# Rhizobium favelukesii ppiA (Peptidyl-prolyl cis-trans isomerase)

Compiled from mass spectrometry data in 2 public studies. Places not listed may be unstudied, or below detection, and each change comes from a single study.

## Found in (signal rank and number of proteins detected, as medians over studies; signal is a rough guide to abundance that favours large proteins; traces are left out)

cultured cells — no. 490 of 3300 (1 study)

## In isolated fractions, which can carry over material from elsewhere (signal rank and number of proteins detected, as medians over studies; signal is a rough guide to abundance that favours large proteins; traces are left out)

cultured cells, culture medium — no. 26 of 1000 (1 study)
cultured cells, cytosol — no. 290 of 1800 (1 study)